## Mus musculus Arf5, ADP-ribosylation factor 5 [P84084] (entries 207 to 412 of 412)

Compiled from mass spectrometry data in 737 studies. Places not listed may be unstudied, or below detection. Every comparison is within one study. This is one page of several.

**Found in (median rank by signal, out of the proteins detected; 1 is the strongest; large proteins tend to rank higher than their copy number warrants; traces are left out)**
- colon absorptive progenitor cells: #860 of 1600 (1 study)
- small cell lung cancer cells: #1600 of 5700 (1 study)
- dentate gyrus: #1300 of 3800 (2 studies, 1200 to 1400)
- ventral tegmental area: #1200 of 3200 (1 study)
- osteoclasts: #1300 of 3400 (1 study)
- lens: #1200 of 3100 (2 studies, 980 to 1400)
- RAW264.7 cells: #1600 of 5300 (3 studies, 1500 to 2000)
- thalamus: #2000 of 8800 (1 study)
- bone marrow-derived dendritic cells: #1200 of 2900 (2 studies)
- lacrimal gland: #840 of 1500 (1 study)
- peripheral nerve: #1200 of 2900 (1 study)
- pancreatic epithelial cells: #1600 of 5400 (1 study)
- cerebrospinal fluid: #1100 of 2500 (2 studies)
- ileum (Mus musculus with Schistosoma mansoni): #730 of 1100 (1 study)
- Purkinje cells: #1100 of 2600 (1 study)
- tail tendon: #1100 of 2300 (1 study)
- bone marrow-derived dendritic cells (Mus musculus with Murine coronavirus): #1200 of 2600 (1 study)
- embryonic stem cells: #1600 of 5000 (23 studies, middle half 890 to 2400)
- spinal cord neural stem cells: #1700 of 5400 (1 study)
- intestinal organoids: #1500 of 4600 (3 studies, 1100 to 1600)
- primary myoblasts: #1700 of 5000 (2 studies, 1500 to 1800)
- Ba/F3 cells: #1700 of 4900 (3 studies, 610 to 2700)
- mammary tumor cells: #1200 of 2800 (2 studies, 660 to 1800)
- hematopoietic stem cells: #1700 of 5100 (2 studies, 820 to 2600)
- hippocampal slice culture: #990 of 1700 (1 study)
- blood plasma: #1200 of 2400 (1 study)
- induced regulatory T cells: #1500 of 3800 (1 study)
- NCU10K cells: #1400 of 3600 (1 study)
- monocytic MDSCs: #1000 of 1900 (1 study)
- natural killer cells: #1600 of 4600 (2 studies, 610 to 2700)
- head: #1900 of 5800 (1 study)
- mesangial cells: #1500 of 3500 (1 study)
- superior mesenteric artery: #1200 of 2400 (1 study)
- spleen B cells: #1900 of 5900 (2 studies, 1700 to 2200)
- gastruloids: #1800 of 5000 (1 study)
- epididymal white adipose tissue: #1800 of 5500 (4 studies, 660 to 2300)
- kidney glomerulus: #2300 of 8800 (1 study)
- aortic root: #1200 of 2400 (1 study)
- preosteoclasts: #1900 of 5600 (1 study)
- spermatocytes: #2100 of 7000 (1 study)
- spermatogonia: #2000 of 5900 (2 studies, 1300 to 2600)
- lung tumor: #1800 of 5000 (2 studies, 1500 to 2100)
- splenic CD4+ T cells: #1000 of 1700 (1 study)
- lung tumor-derived cells: #1100 of 1800 (1 study)
- J774A.1 cells: #2000 of 5900 (1 study)
- cortical neurons (Mus musculus with West Nile virus): #1800 of 4800 (1 study)
- motor cortex: #1200 of 2100 (1 study)
- BMA3.1A7 cells: #1900 of 5500 (1 study)
- LLC cells: #1900 of 5500 (1 study)
- spleen T cells: #1500 of 3300 (1 study)
- EpH4 cells: #1100 of 1800 (1 study)
- colon epithelial cells: #1800 of 4700 (5 studies, 540 to 3100)
- podocytes: #2000 of 5500 (2 studies, 1200 to 2800)
- CLU177 cells: #1700 of 4100 (1 study)
- rectus femoris muscle: #1400 of 2700 (1 study)
- lymph node T cells: #2300 of 7000 (1 study)
- cardiac endothelial cells: #1300 of 2100 (1 study)
- activated splenocytes: #2000 of 5000 (1 study)
- kidney (Mus musculus with Mouse kidney parvovirus): #1300 of 2100 (1 study)
- synovial fluid cells: #1600 of 3100 (1 study)
- forepaw: #1700 of 3500 (1 study)
- B cells: #2300 of 6000 (3 studies, 1900 to 3000)
- embryo head: #2600 of 7400 (1 study)
- spinal cord stem cell cultures: #2100 of 4900 (1 study)
- retinal progenitor cells: #2100 of 4700 (1 study)
- Th17 cells: #1700 of 3100 (1 study)
- blood progenitor cells: #2800 of 8300 (1 study)
- LM3 cells: #2400 of 5800 (1 study)
- tendon: #1900 of 3600 (1 study)
- colon epithelium (Mus musculus with Citrobacter rodentium): #2500 of 6300 (1 study)
- Th2 cells: #2700 of 7200 (2 studies, 900 to 4500)
- liver-recruited macrophages: #2200 of 4600 (1 study)
- naive CD4+ T cells: #1900 of 3500 (2 studies, 1100 to 2700)
- heart infarct border zone: #1700 of 2900 (1 study)
- pelvis: #2500 of 6100 (1 study)
- cortical astrocytes: #2600 of 6500 (1 study)
- muscle: #1900 of 3500 (1 study)
- calvaria: #2200 of 4600 (1 study)
- femur: #2600 of 6200 (1 study)
- Pfa1 cells: #2100 of 4100 (1 study)
- Pfa1 embryonic fibroblasts: #1800 of 2800 (1 study)
- cortical thymic epithelial cells: #1800 of 2900 (1 study)
- reprogrammed hepatocytes: #2100 of 3800 (1 study)
- liver endothelial cells: #2200 of 4100 (1 study)
- immortalized bone marrow-derived macrophages: #2500 of 5100 (3 studies, 1600 to 2700)
- forearm bone: #2800 of 6400 (1 study)
- pluripotent stem cells: #3100 of 7000 (1 study)
- N9 microglia: #3000 of 6300 (1 study)
- NSC-34 cells: #3100 of 6300 (1 study)
- liver sinusoidal endothelial cells: #3100 of 6500 (1 study)
- bone marrow pro/pre-B cells: #2500 of 4200 (1 study)
- ML-1 cells: #3300 of 7000 (1 study)
- lineage-negative bone marrow cells: #2500 of 4000 (1 study)
- immortalized macrophages: #3300 of 4900 (1 study)
- forebrain: #4100 of 7600 (1 study)
- MH22a cells: #4000 of 6300 (1 study)
- B16-F10 cells: #4400 of 7400 (1 study)

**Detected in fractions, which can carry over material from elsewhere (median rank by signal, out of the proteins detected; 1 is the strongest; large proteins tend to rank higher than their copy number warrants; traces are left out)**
- hippocampus, cytosol: #33 of 7800 (1 study)
- cerebral cortex, cytosol: #41 of 8200 (1 study)
- C2C12 cells, cytoplasm: #79 of 6900 (1 study)
- brain endothelial cells, extracellular vesicles: #100 of 4900 (1 study)
- tail tendon, soluble fraction: #100 of 2600 (1 study)
- primary myoblasts, cytoplasm: #150 of 3800 (1 study)
- cortical neuron neurites, neurites: #190 of 4500 (1 study)
- striatum, synaptosomes: #270 of 7800 (1 study)
- brain microvessels, microvascular fragments: #340 of 9100 (1 study)
- blood serum, depleted of abundant proteins: #150 of 1700 (2 studies, 99 to 200)
- blood serum, LDL: #74 of 400 (1 study)
- brain and spinal cord, myelin: #300 of 4400 (1 study)
- T-cell blasts, exosomes: #270 of 3100 (1 study)
- liver, cytoplasm: #400 of 6600 (1 study)
- cortical neuron soma, soma: #410 of 5800 (1 study)
- gonadal white adipocytes, culture medium: #550 of 6900 (1 study)
- T-cell blasts, T-cell immunological synaptosomes: #390 of 3300 (1 study)
- cultured cancer cell lines, extracellular vesicles: #260 of 1400 (1 study)
- MIN6 cells, extracellular vesicles: #240 of 1100 (1 study)
- embryonic stem cells, cytosol: #470 of 3300 (1 study)
- cerebral cortex, synaptosomes: #660 of 6400 (2 studies, 80 to 1200)
- brain, extracellular vesicles: #530 of 3700 (1 study)
- hippocampus, soluble fraction: #340 of 1500 (1 study)
- skeletal muscle, soluble fraction: #520 of 3100 (1 study)
- MC3T3-E1 cells, matrix vesicles: #390 of 1600 (1 study)
- bone marrow, membranes: #880 of 8500 (1 study)
- small intestinal epithelial cells, cytosol: #710 of 4900 (1 study)
- bone marrow, cytoplasm: #880 of 7300 (1 study)
- splenic dendritic cells, plasma membrane: #380 of 1400 (1 study)
- hippocampus, synaptosomes: #740 of 4800 (3 studies, 87 to 1200)
- C2C12 cells, nucleus: #820 of 5800 (1 study)
- mesothelial cells, cytosol: #710 of 4200 (1 study)
- striatum, synaptic membranes: #570 of 2400 (1 study)
- cortical neurons, membranes: #540 of 2100 (1 study)
- dermal microvascular endothelial cells, extracellular vesicles: #690 of 3300 (1 study)
- mesothelial cells, membranes: #930 of 6000 (1 study)
- bone marrow neutrophils, neutrophil extracellular traps: #820 of 4600 (1 study)
- embryonic fibroblasts, cytoplasm: #560 of 2000 (1 study)
- E0771 LM2 cells, plasma membrane: #790 of 3300 (1 study)
- synaptosomes: #860 of 3000 (1 study)
- J774 macrophages, light membranes: #870 of 3100 (1 study)
- small intestinal epithelial cells, membranes: #1300 of 6400 (1 study)
- embryonic stem cells, chromatin: #1200 of 5600 (2 studies, 940 to 1500)
- bone marrow neutrophils, neutrophil extracellular traps (Mus musculus with SFTS virus): #1100 of 4200 (1 study)
- GT1-7 cells, light organelle pellet: #1000 of 3500 (1 study)
- epiblast stem cells, chromatin: #1100 of 4000 (1 study)
- embryonic stem cells, nucleus: #1200 of 4200 (1 study)
- lung, nuclear extract: #1700 of 7400 (1 study)
- liver, nuclear extract: #1900 of 6500 (1 study)

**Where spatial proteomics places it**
- cytoplasm: liver

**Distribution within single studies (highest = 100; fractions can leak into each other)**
- left atrium 100, right atrium 77, right ventricle 47, left ventricle 27
- MII oocytes 100, 4-cell embryo 99, late 2-cell embryo 85, 8-cell embryo 83, down to blastocyst 23
- brain 100, liver 69, kidney 54
- brain 100, large intestine 65, spleen 56, lung 54, down to skeletal muscle 15
- dorsal spinal cord 100, dorsal root ganglion 71, paw skin 71, sciatic nerve 40
- fractions of neural stem cells: whole 100, cytosol 76, nucleus 46
- fractions of 4T1 cells: small extracellular vesicles 100, large extracellular vesicles 62, blebbisomes 46, 2800 g pellet 43, down to motile vesicles 15

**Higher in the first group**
- high-fat diet vs normal chow diet, in aorta arch of adult male Ldlr-/- mice: 1.6x (n=5)
- angiotensin II infusion vs saline, in aorta segments of adult male Ldlr-/- mice: 2.2x (n=48)
- C. rodentium-attached vs non-attached cells, wild-type infection at 6 dpi, in EpCAM+ colonic epithelial cells sorted from distal colon of C57BL/6 mice: 1.5x (n=3)
- ZNG1 mutant vs wild type, both with Beng50, in cultured mouse cells with mutant ZNG1 vs cultured mouse cells with wild-type ZNG1: 1.6x (n=4)
- day 4 neutrophils vs day 0 progenitors, control cells, in neutrophils differentiated from mouse Hoxb8 cells for 4 days vs mouse Hoxb8 cell-derived progenitors, before differentiation: 3.8x (n=3)
- Pam3CSK4 (100 ng/mL, 6 h) vs untreated, in immortalized bone-marrow-derived macrophages from mice: 2.9x (n=3)
- transfected Kdo2-lipid A (1 ng/mL, 24 h) vs untreated, in immortalized bone-marrow-derived macrophages from mice: 2.7x (n=3)
- Pam3CSK4 priming then transfected Kdo2-lipid A vs untreated, in immortalized bone-marrow-derived macrophages from mice: 2.6x (n=3)
- Pam3CSK4 priming then transfected lipid IVa vs untreated, in immortalized bone-marrow-derived macrophages from mice: 2.8x (n=3)
- differentiated enterocyte-like state (Wnt inhibition with IWP-2) vs crypt-like state (Wnt stimulation with CHIR99021), in mini-gut organoids grown from mouse Lgr5+ intestinal stem cells in Matrigel: 1.6x (n=3)
- differentiated (Wnt inhibition, IWP-2) vs crypt-like (Wnt stimulation, CHIR99021), in mini-gut organoids grown in Matrigel from mouse Lgr5+ intestinal stem cells: 1.6x (n=3)
- MYC-driven hepatocellular carcinoma (MYC on) vs normal liver (MYC off), in liver of LAP-tTA/tetO-MYC mice: 2.5x (n=9)
- hepatocyte-specific Atg7 knockout vs control, in cytoplasmic fraction of livers from 3-month-old C57BL/6 mice: 1.6x
- poly(I:C) (10 µg/ml, 24 h) vs untrained, in macrophages differentiated in culture from mouse Hoxb8 progenitors with M-CSF: 1.8x (n=4)
- postnatal day 15 vs day 10, in oocytes isolated from mouse ovaries: 1.7x (n=6)
- beta-cell Atg7 knockout vs littermate control, in islets of Langerhans from young adult mice: 1.5x (n=3)
- 24 h 2D culture of primary hepatocytes vs whole liver, in primary hepatocytes isolated from liver of adult male C57BL/6NTac mice and 2D-cultured vs liver of adult male C57BL/6NTac mice: 1.7x (n=8)

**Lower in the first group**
- blastocyst vs full-grown oocyte, in blastocysts from C57BL/6J female x PWK/PhJ male mice, cultured in vitro from 8-cell embryos vs full-grown oocytes of C57BL/6J female mice: 2.8x (n=2)
- CD3/CD28 activation for 48 h vs non-stimulated, empty vector, in primary CD4+ T cells from mice transduced with an empty vector: 1.8x (n=4)
- CD3/CD28 stimulation for 48 h vs not stimulated, Foxk1 knockout, in CD8+ T cells from wild-type mice: 1.8x (n=4)
- insulin glargine vs vehicle, in Atm knockout, in cerebellum of adult mice: 1.6x (n=3)
- wild-type C. rodentium-attached cells (6 dpi) vs uninfected, in EpCAM+ colonic epithelial cells sorted from distal colon of C57BL/6 mice: 1.4x (n=3)
- CRM12 C. rodentium-attached cells (6 dpi) vs uninfected, in EpCAM+ colonic epithelial cells sorted from distal colon of C57BL/6 mice: 1.4x (n=3)
- CYLD-deficient vs wild-type, day 4 of reprogramming, in mouse embryonic fibroblasts and early iPSC colonies during reprogramming with Yamanaka factors: 2.5x (n=3)
- epiblast-like cells (48 h differentiation) vs naive embryonic stem cells, both wild type, in epiblast-like cells differentiated for 48 h from mouse J1 embryonic stem cells vs naive mouse J1 embryonic stem cells cultured in 2i/LIF: 1.9x (n=3)
- wild-type Citrobacter rodentium infection vs uninfected, in intestinal epithelial cells isolated from the colon of mice: 1.3x (n=2)
- late 1-cell embryo vs MII oocyte, in mouse oocytes and preimplantation embryos: 1.6x (n=3)
- NPLC0393 vs no NPLC0393, both with CCl4, in liver of male C57BL/6 mice: 1.3x (n=3)
- day 21 vs day 7 of osteogenic differentiation, in matrix vesicles isolated from extracellular matrix of MC3T3-E1 mouse osteoblast cultures: 1.3x (n=3)
- osmotic stress (sucrose 450 mosm/L, 24 h) vs control medium, both mock transfected, in mouse embryonic fibroblast (MEF) cells: 1.5x (n=5)
- Ndufs4 knockout vs non-targeting control, in allograft tumors of mouse melanoma cells grown in C57BL/6 mice: 1.4x (n=4)
- 24 h activation with anti-CD3/CD28 vs resting, young mice, in naive CD4+ T cells purified from spleens of mice: 1.5x (n=3)
- R6/2 vs non-carrier, both with astrocyte-targeted ZFP, in striatum of mice: 2.4x (n=3)

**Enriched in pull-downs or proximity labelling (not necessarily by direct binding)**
- FAM134B1/FAM134B2 complex pull-down vs uninduced control, in BiCAP GFP-trap pull-downs of FAM134B1-Venus fragment complexes from C2C12 myotubes: 4.5x (n=4)

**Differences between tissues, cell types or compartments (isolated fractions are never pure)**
- MoVes vs small EVs, in extracellular vesicles from mouse 4T1 breast cancer cells: 4.9x lower (n=3)
- MoVes vs large EVs, in extracellular vesicles from mouse 4T1 breast cancer cells: 3.9x lower (n=3)
- brain capillary fraction vs whole brain lysate, in Mus musculus: 6.8x lower (n=4)
- cerebellum vs hippocampus, males, in Mus musculus synaptic membranes: 2x higher (n=4)
- GFP-positive interneurons vs GFP-negative cells, both from sham mice, in Mus musculus: 1.8x higher (n=6)
- kidney vs brain, in Mus musculus: 1.9x lower (n=2)
- kidney vs liver, ZT7, in Mus musculus nuclear extract: 2.6x lower (n=3)
- left atrium vs left ventricle, in heart tissue of mice: 3.3x higher (n=3)
- liver vs brain, in Mus musculus: 1.5x lower (n=2)
- lung vs liver, ZT7, in Mus musculus nuclear extract: 1.5x higher (n=3)
- mesangial cells vs endothelial cells, in Mus musculus: 2.1x lower (n=5)
- nucleus vs whole cell input, in mouse neural stem cells: 2.1x lower (n=4)
- nucleus vs cytosol, in mouse neural stem cells: 1.7x lower (n=4)
- outer nuclear layer vs photoreceptor segments, in control mice, in Mus musculus: 1.8x lower (n=6)
- TIS vs parental cell lysate, in Mus musculus T-cell blasts: 6.8x higher (n=3)
- exosomes vs parental cell lysate, in Mus musculus T-cell blasts: 17x higher (n=3)
- TIS vs parental cell lysate, in Mus musculus T-cell blasts: 21x higher (n=3)
- exosomes vs parental cell lysate, in Mus musculus T-cell blasts: 4.1x higher (n=3)